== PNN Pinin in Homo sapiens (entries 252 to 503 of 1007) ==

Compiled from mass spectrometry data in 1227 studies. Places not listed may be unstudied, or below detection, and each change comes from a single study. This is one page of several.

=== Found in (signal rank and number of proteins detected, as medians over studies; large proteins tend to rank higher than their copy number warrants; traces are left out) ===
* HepG2 cells [no. 1000 of 5800 (21 studies, middle half 860 to 1300)]
* HL-60 cells [no. 960 of 5400 (5 studies, 380 to 1600)]
* bone marrow plasma cells [no. 920 of 4900 (2 studies, 360 to 1500)]
* PNT1A cells [no. 950 of 5300 (1 study)]
* BPH1 cells [no. 520 of 1600 (1 study)]
* glioblastoma cells [no. 1100 of 6400 (5 studies, 800 to 3300)]
* HEK293T cells (Homo sapiens with Severe acute respiratory syndrome coronavirus 2) [no. 960 of 5200 (1 study)]
* Calu-3 cells [no. 1100 of 7400 (2 studies, 520 to 1800)]
* Caco-2 cells (Homo sapiens with Severe acute respiratory syndrome coronavirus 2) [no. 940 of 5100 (4 studies, 690 to 1100)]
* HFFF2 cells (Homo sapiens with Human betaherpesvirus 5) [no. 1100 of 6800 (1 study)]
* brain endothelial cells [no. 1200 of 8500 (1 study)]
* ALL-SIL cells [no. 760 of 3300 (1 study)]
* SeAx cells [no. 780 of 3500 (1 study)]
* peripheral blood leukemia cells [no. 1000 of 5600 (3 studies, 820 to 1100)]
* QBI-293 cells [no. 1100 of 7000 (1 study)]
* LOUCY cells [no. 800 of 3600 (1 study)]
* DKFZ-BT40 cells [no. 1000 of 5600 (1 study)]
* HD-MB03 cells [no. 880 of 4300 (2 studies, 840 to 920)]
* RMG-1 cells [no. 670 of 2500 (1 study)]
* pericytes [no. 1100 of 6500 (1 study)]
* Ewing sarcoma cells [no. 1100 of 7300 (1 study)]
* HT-1080 cells [no. 960 of 5000 (5 studies, 370 to 2100)]
* HMy2.C1R cells [no. 1200 of 7700 (1 study)]
* SK-N-SH cells (Homo sapiens with Severe acute respiratory syndrome coronavirus 2) [no. 920 of 4600 (1 study)]
* CD4+ T cells [no. 970 of 5200 (4 studies, 290 to 1100)]
* 1411H cells [no. 620 of 2100 (1 study)]
* A549 cells [no. 1100 of 6200 (26 studies, middle half 930 to 1300)]
* SUM159PT cells [no. 1000 of 5600 (6 studies, 400 to 1700)]
* SUP-T1 cells [no. 710 of 2700 (2 studies, 590 to 830)]
* kidney tubules [no. 960 of 5000 (1 study)]
* A2780 cells [no. 1100 of 6100 (4 studies, 860 to 1200)]
* H1688 cells [no. 640 of 2200 (1 study)]
* MDA-MB-231-LM2 cells [no. 1000 of 5600 (1 study)]
* midbrain organoids [no. 910 of 4400 (2 studies, 870 to 950)]
* A-498 cells [no. 1000 of 5300 (2 studies, 640 to 1400)]
* SaOS-2 cells [no. 1000 of 5400 (2 studies, 930 to 1100)]
* MDA-MB-231 cells [no. 890 of 4200 (37 studies, middle half 670 to 1400)]
* mobilized peripheral blood CD34+ cells [no. 1300 of 8300 (1 study)]
* SiHa cells (Homo sapiens with Human papillomavirus type 16) [no. 870 of 3900 (1 study)]
* LPS141 cells [no. 1100 of 6600 (1 study)]
* CuFi-5 cells [no. 840 of 3700 (1 study)]
* HSMM-C3 cells [no. 890 of 4100 (1 study)]
* breast tumor [no. 890 of 4100 (7 studies, 590 to 1500)]
* kidney endothelial cells [no. 1300 of 8500 (1 study)]
* NCI-H1975 cells [no. 1000 of 5500 (2 studies, 960 to 1100)]
* SW620 cells [no. 990 of 5000 (6 studies, 620 to 1300)]
* OMM2.5 cells [no. 810 of 3400 (1 study)]
* aortic endothelial cells [no. 1300 of 8600 (1 study)]
* HSB-2 cells [no. 810 of 3300 (1 study)]
* hematopoietic stem cells [no. 830 of 3500 (1 study)]
* CD8+ CAR-T cells [no. 1100 of 6400 (1 study)]
* cerebral organoids [no. 1000 of 5400 (9 studies, middle half 640 to 1200)]
* OV81.2 cells [no. 1200 of 7200 (1 study)]
* umbilical cord blood [no. 660 of 2200 (1 study)]
* cultured breast cell line [no. 1200 of 6900 (1 study)]
* spleen [no. 800 of 3200 (1 study)]
* NCI-H660 cells [no. 1400 of 9500 (1 study)]
* Expi293F cells [no. 830 of 3400 (1 study)]
* luminal progenitor cells [no. 1100 of 5800 (1 study)]
* THP-1 cells [no. 950 of 4400 (19 studies, middle half 710 to 1200)]
* JHOC-5 cells [no. 1200 of 6900 (2 studies, 840 to 1500)]
* induced regulatory T cells [no. 840 of 3500 (1 study)]
* A375 cells [no. 1100 of 5900 (14 studies, middle half 720 to 1300)]
* 22Rv1 cells [no. 1000 of 5100 (8 studies, middle half 580 to 1300)]
* brain organoids (Homo sapiens with Oropouche virus) [no. 1000 of 5200 (1 study)]
* C-28/I2 cells [no. 880 of 3800 (1 study)]
* activated CD4+ T cells [no. 840 of 3400 (1 study)]
* iPSC-derived cardiomyocyte differentiation culture [no. 940 of 4400 (1 study)]
* lung endothelial cells [no. 1300 of 8500 (1 study)]
* hTERT RPE-1 cells [no. 1200 of 7100 (3 studies, 1200 to 1400)]
* LNCaP AI cells [no. 1200 of 6700 (1 study)]
* THP-1 macrophages (Homo sapiens with Vaccinia virus) [no. 1200 of 7200 (1 study)]
* iPS cells [no. 830 of 3400 (5 studies, 670 to 1100)]
* EA.hy926 cells [no. 1300 of 7900 (2 studies, 1100 to 1400)]
* HaCaT cells [no. 900 of 3900 (7 studies, 210 to 1100)]
* Caco-2 cells [no. 1000 of 5200 (5 studies, 730 to 2600)]
* patient-derived tumoroids [no. 1200 of 6600 (1 study)]
* AC16 cells (Homo sapiens with Severe acute respiratory syndrome coronavirus 2) [no. 960 of 4400 (1 study)]
* leukemic stem/progenitor cells [no. 1300 of 7800 (1 study)]
* osteosarcoma cells [no. 1200 of 7100 (1 study)]
* MIA PaCa-2 cells [no. 1100 of 5200 (11 studies, middle half 770 to 1100)]
* MOLT-16 cells [no. 850 of 3400 (1 study)]
* JSQ-3 cells [no. 840 of 3300 (1 study)]
* MCF-7 cells [no. 990 of 4600 (33 studies, middle half 700 to 1300)]
* Huh1 cells [no. 1100 of 5900 (2 studies, 980 to 1300)]
* ACH-3P cells [no. 750 of 2600 (1 study)]
* OECM-1 cells [no. 1200 of 6700 (1 study)]
* ventricular zone [no. 750 of 2600 (1 study)]
* BJ-5ta cells [no. 1200 of 6400 (1 study)]
* peripheral blood leukocytes [no. 950 of 4100 (1 study)]
* KM12C cells [no. 1200 of 6800 (1 study)]
* enteroids [no. 1200 of 6300 (1 study)]
* OE33 cells [no. 1000 of 4600 (2 studies, 800 to 1200)]
* PEER cells [no. 880 of 3400 (1 study)]
* lymphoma cell lines [no. 1400 of 9100 (1 study)]
* Panc-1 cells [no. 1200 of 6200 (6 studies, 770 to 2200)]
* SQ20B cells [no. 860 of 3200 (1 study)]
* MEG-01 cells [no. 1300 of 7300 (2 studies)]
* intermediate monocytes [no. 980 of 4100 (1 study)]
* Ramos cells [no. 1000 of 4500 (5 studies, 900 to 1300)]
* esophageal epithelium [no. 760 of 2500 (1 study)]
* glioma stem cells [no. 1300 of 7000 (3 studies, 1200 to 1700)]
* tonsil [no. 1100 of 5000 (1 study)]
* pancreatic cancer cells [no. 1200 of 6300 (3 studies, 160 to 1500)]
* iPSC-derived podocytes [no. 900 of 3400 (1 study)]
* iPSC-derived myoblasts [no. 1200 of 5700 (1 study)]
* PC-3 cells [no. 1200 of 6000 (8 studies, middle half 1100 to 1800)]
* OVCAR-8 cells [no. 1200 of 6000 (3 studies, 420 to 2200)]
* HepAD38 cells [no. 1000 of 4400 (1 study)]
* KM12 cells [no. 1200 of 5500 (2 studies, 860 to 1400)]
* lung microvascular endothelial cells [no. 1100 of 4600 (1 study)]
* H4 cells [no. 1100 of 5100 (1 study)]
* low-grade serous ovarian carcinoma cell lines [no. 1200 of 5500 (1 study)]
* MDA-MB-436 cells [no. 640 of 1600 (1 study)]
* A1847 cells [no. 1100 of 4400 (1 study)]
* SK-BR-3 cells [no. 1200 of 5600 (3 studies, 590 to 1300)]
* HUVEC-CS cells [no. 1200 of 5900 (1 study)]
* patient-derived glioblastoma cells [no. 1000 of 4100 (1 study)]
* MCF10A cells [no. 1100 of 4500 (10 studies, middle half 980 to 1200)]
* kidney tubular epithelial cells [no. 1600 of 9200 (1 study)]
* HPNE cells [no. 1100 of 4900 (1 study)]
* DKFZ-BT66 cells [no. 1200 of 5700 (1 study)]
* U2OS cells [no. 1100 of 4800 (20 studies, middle half 780 to 1300)]
* ovarian tumor [no. 1400 of 7300 (3 studies, 920 to 2200)]
* bone marrow leukemic blasts [no. 760 of 2200 (1 study)]
* KM12L4a cells [no. 1200 of 5600 (1 study)]
* OKF6/TERT1 cells [no. 1100 of 4100 (1 study)]
* iPSC-derived midbrain progenitor cells [no. 1300 of 6700 (1 study)]
* LM3 cells [no. 1200 of 5300 (1 study)]
* LS174T cells [no. 1100 of 4700 (2 studies, 1000 to 1200)]
* low-density neutrophils [no. 940 of 3200 (1 study)]
* cardiac endothelial cells [no. 1500 of 8400 (1 study)]
* Huh7 xenograft tumor (Homo sapiens with Mus musculus) [no. 1100 of 4400 (1 study)]
* cortical organoids [no. 1200 of 4900 (4 studies, 680 to 1500)]
* HFF-1 cells (Homo sapiens with Human betaherpesvirus 5) [no. 1200 of 5100 (1 study)]
* KM12SM cells [no. 1400 of 6700 (1 study)]
* colon organoids [no. 1200 of 4800 (2 studies, 1100 to 1200)]
* DLD-1 cells [no. 1000 of 3800 (9 studies, middle half 900 to 1200)]
* T cells [no. 1000 of 3900 (6 studies, 420 to 2300)]
* IGROV1 cells [no. 1200 of 5200 (1 study)]
* MOLM-13 cells [no. 1200 of 4800 (4 studies, 780 to 1300)]
* liver endothelial cells [no. 1500 of 8400 (1 study)]
* lymphoblastoid cells [no. 1000 of 3600 (2 studies, 640 to 1400)]
* ARPE-19 cells [no. 1400 of 6600 (2 studies, 810 to 1900)]
* H441 cells [no. 1500 of 7600 (3 studies, 760 to 1700)]
* hCMEC/D3 cells [no. 1300 of 5500 (2 studies, 840 to 1700)]
* A549 cells (Homo sapiens with Severe acute respiratory syndrome coronavirus 2) [no. 1100 of 4500 (3 studies, 890 to 1200)]
* colorectal cancer organoids [no. 1300 of 6200 (3 studies, 950 to 1700)]
* hepatic stellate cells [no. 1400 of 6400 (1 study)]
* HFFF2 cells [no. 1400 of 6700 (1 study)]
* blood outgrowth endothelial cells [no. 1600 of 8300 (1 study)]
* PSN1 cells [no. 1600 of 8900 (1 study)]
* iPSC-derived microglia [no. 1400 of 6700 (2 studies, 760 to 2100)]
* soleus muscle [no. 1200 of 4700 (2 studies, 160 to 2200)]
* glioblastoma stem cells [no. 950 of 2900 (2 studies, 580 to 1300)]
* iPSC-derived endothelial cells [no. 1400 of 6700 (1 study)]
* CHLA-266 cells [no. 920 of 2700 (1 study)]
* GAMG cells [no. 1500 of 7000 (2 studies, 1100 to 1900)]
* HEK293T cells (Homo sapiens with Human immunodeficiency virus 2) [no. 520 of 890 (1 study)]
* cortical neurons [no. 820 of 2200 (1 study)]
* HEK293T cells (Homo sapiens with Human immunodeficiency virus 1) [no. 520 of 880 (1 study)]
* DAOY cells [no. 1400 of 5900 (2 studies, 850 to 1900)]
* SGBS preadipocytes [no. 900 of 2600 (1 study)]
* HFF-1 cells [no. 1300 of 5400 (3 studies, 1200 to 2100)]
* CD34+ bone marrow cells [no. 1100 of 4100 (1 study)]
* RCC4 cells [no. 1400 of 6300 (1 study)]
* low-grade serous ovarian cancer cells [no. 1000 of 3400 (1 study)]
* A549 cells (Homo sapiens with Influenza B virus) [no. 1300 of 5300 (1 study)]
* PC-3 and PC-3M cells [no. 920 of 2600 (1 study)]
* dermal microvascular endothelial cells [no. 1500 of 6700 (2 studies, 1100 to 1800)]
* brain microvascular endothelial cells [no. 1200 of 4900 (5 studies, 1200 to 2000)]
* NIH:OVCAR-3 cells [no. 1300 of 4900 (1 study)]
* N/TERT keratinocytes [no. 1200 of 4700 (1 study)]
* RT-112 cells [no. 910 of 2600 (2 studies, 610 to 1200)]
* T47D cells [no. 1200 of 4300 (8 studies, middle half 920 to 1400)]
* HUVEC [no. 1500 of 6500 (5 studies, 1100 to 2100)]
* aortic smooth muscle cells [no. 1300 of 5300 (1 study)]
* astrocytes [no. 1200 of 4000 (3 studies, 820 to 1600)]
* HPAF-II cells [no. 1100 of 3800 (2 studies, 1100 to 1200)]
* skin tumor [no. 1500 of 6500 (1 study)]
* A375R cells [no. 1400 of 5600 (1 study)]
* alveoli [no. 690 of 1400 (1 study)]
* iPSC-derived astrocytes [no. 1500 of 6800 (4 studies, 780 to 4000)]
* retinal pigment epithelium [no. 1600 of 7100 (1 study)]
* high-grade glioma [no. 1300 of 4600 (1 study)]
* monocytes [no. 1100 of 3400 (2 studies, 750 to 1400)]
* THP-1 macrophages [no. 1300 of 4800 (9 studies, middle half 1200 to 1500)]
* pancreatic tumor [no. 1700 of 8200 (2 studies, 740 to 2700)]
* imBMEP-A cells [no. 1100 of 3500 (1 study)]
* A431/CCKBR cells [no. 1100 of 3500 (1 study)]
* ovarian carcinoma [no. 1200 of 4400 (1 study)]
* AGS cells [no. 1400 of 5300 (3 studies, 1200 to 1500)]
* bladder cancer cell lines [no. 1300 of 4900 (1 study)]
* liver spheroids [no. 1500 of 5900 (1 study)]
* LN-229 cells [no. 1000 of 2900 (1 study)]
* LGG275 astrocytoma cells [no. 1400 of 5300 (1 study)]
* SK-N-BE(2)-C cells [no. 1300 of 4700 (1 study)]
* A549-ACE2 cells (Homo sapiens with Severe acute respiratory syndrome-related coronavirus) [no. 1400 of 5700 (1 study)]
* ChiPS4 cells [no. 1200 of 3900 (1 study)]
* skeletal muscle organoids [no. 580 of 920 (1 study)]
* pancreatic duct-like organoids [no. 1400 of 5200 (2 studies, 890 to 1900)]
* SW48 cells [no. 1100 of 3400 (1 study)]
* esophagus [no. 1300 of 4600 (4 studies, 980 to 1800)]
* H1299 cells [no. 1600 of 7300 (3 studies, 1300 to 3600)]
* NCI-H1650 cells [no. 1100 of 3300 (1 study)]
* MO3.13 cells [no. 810 of 1700 (3 studies, 450 to 1000)]
* SK-N-BE(2) cells [no. 1600 of 6600 (2 studies, 450 to 2700)]
* SW1463 cells [no. 1800 of 8600 (1 study)]
* OVSAHO cells [no. 1400 of 5000 (1 study)]
* MRC-5 cells [no. 1400 of 4700 (2 studies, 870 to 1800)]
* HPAC cells [no. 1300 of 4300 (2 studies)]
* ABC-1 cells [no. 1100 of 3300 (1 study)]
* U251 cells [no. 1500 of 5400 (3 studies, 1500 to 1800)]
* melanoma [no. 1700 of 7300 (3 studies, 980 to 2900)]
* LNCaP cells [no. 1400 of 5000 (8 studies, middle half 1100 to 2500)]
* exocrine pancreas parenchyma [no. 1000 of 2500 (1 study)]
* urinary bladder [no. 1400 of 4600 (1 study)]
* UM-UC-3 cells [no. 1300 of 4100 (2 studies, 660 to 1900)]
* HCT-15 cells [no. 1500 of 5900 (2 studies, 1300 to 1800)]
* ES-2 cells [no. 1400 of 4800 (1 study)]
* pleura [no. 1500 of 5500 (1 study)]
* SCC-25 cells [no. 1200 of 3300 (1 study)]
* WM-266-4 cells [no. 1000 of 2500 (1 study)]
* chronic lymphocytic leukemia cells [no. 1300 of 3800 (3 studies, 860 to 1400)]
* H1975 cells [no. 1100 of 3000 (1 study)]
* SUIT-2 cells [no. 1000 of 2500 (1 study)]
* Ishikawa cells [no. 1500 of 5400 (2 studies, 610 to 2400)]
* pheochromocytoma cells [no. 1200 of 3600 (1 study)]
* H1944 cells [no. 1100 of 2700 (1 study)]
* synovial membrane [no. 1700 of 7000 (1 study)]
* T24 cells [no. 1100 of 3000 (3 studies, 440 to 1300)]
* coronary artery endothelial cells [no. 1400 of 4700 (3 studies, 1200 to 1900)]
* RPTEC/TERT1 cells [no. 1200 of 3300 (2 studies, 920 to 1500)]
* iPSC-derived macrophages [no. 1500 of 5300 (3 studies, 1200 to 3900)]
* BE(2)-C cells [no. 1500 of 5400 (2 studies, 1400 to 1600)]
* cancer-associated fibroblasts [no. 1700 of 6700 (2 studies, 1200 to 2200)]
* lung adenocarcinoma cells [no. 1800 of 7100 (2 studies, 350 to 3200)]
* THP-1 cells (Homo sapiens with Mycobacterium marinum) [no. 1200 of 3100 (1 study)]
* SNU-387 cells [no. 1700 of 6300 (2 studies, 1500 to 1900)]
* RPE1 cells [no. 1300 of 3800 (4 studies, 140 to 1500)]
* giant cell tumor of bone cells [no. 1800 of 7000 (1 study)]
* Capan-2 cells [no. 1000 of 2400 (3 studies, 1000 to 1500)]
* bronchial epithelial cells (Homo sapiens with Severe acute respiratory syndrome-related coronavirus) [no. 1600 of 5400 (1 study)]
* D283 Med cells [no. 2100 of 9600 (1 study)]
* HCCLM3 cells [no. 1600 of 5800 (1 study)]
* BT12 cells [no. 1000 of 2400 (1 study)]
* Caki-1 cells [no. 1200 of 3400 (1 study)]
* iPSC-derived neurons [no. 1800 of 6800 (6 studies, 570 to 2700)]
* SCC61 cells [no. 1200 of 3300 (1 study)]
* AC16 cells [no. 1700 of 6500 (2 studies, 1100 to 2400)]
* MRC-5 cells (Homo sapiens with Simian adenovirus Y25 with Severe acute respiratory syndrome coronavirus 2) [no. 1600 of 5900 (1 study)]
* transplanted colon organoids [no. 1500 of 4700 (1 study)]